== DNA-binding MarR family transcriptional regulator (ZMO1268), Zymomonas mobilis ==

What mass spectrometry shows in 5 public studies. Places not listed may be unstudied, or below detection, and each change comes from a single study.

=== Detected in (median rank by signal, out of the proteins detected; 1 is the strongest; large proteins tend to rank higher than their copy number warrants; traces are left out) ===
cultured cells [no. 870 of 1500 (5 studies, 600 to 940)]

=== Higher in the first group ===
cell pellets of Zymomonas mobilis ZM4 expressing Caulobacter crescentus glycosyl hydrolase GH3; sucrose-adapted growth vs glucose growth: 1.6x (n=3)
extracellular fraction (culture supernatant) of Zymomonas mobilis ZM4 expressing Caulobacter crescentus glycosyl hydrolase GH3; sucrose-adapted growth vs glucose growth: 3.6x (n=3)

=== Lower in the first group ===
cell pellets of Zymomonas mobilis ZM4 expressing Caulobacter crescentus glycosyl hydrolase GH3; cellobiose-adapted growth vs glucose growth: 2x (n=3)
Zymomonas mobilis ZM4 cells grown in rich medium with glucose; aerobic vs anaerobic growth, rich medium, stationary phase: 2x (n=3)
anaerobic minimal-medium cultures of Zymomonas mobilis ZM4 grown on glucose; 6 h vs first sample during ammonium-limited shift to N2 fixation: 2.1x (n=3)
Zymomonas mobilis ZM4 cultures grown anaerobically; 25% hydrolysate vs minimal medium: 4.1x (n=3)
Zymomonas mobilis ZM4 cultures grown anaerobically; 50% hydrolysate vs minimal medium: 2.7x (n=3)
Zymomonas mobilis ZM4 cultures grown anaerobically; 100% hydrolysate vs minimal medium: 2.2x (n=3)
Zymomonas mobilis ZM4 cultures grown anaerobically; 0.1 M isobutanol vs untreated minimal medium: 1.9x (n=4)
Zymomonas mobilis ZM4 cultures grown anaerobically; 0.15 M isobutanol vs untreated minimal medium: 4.7x (n=4)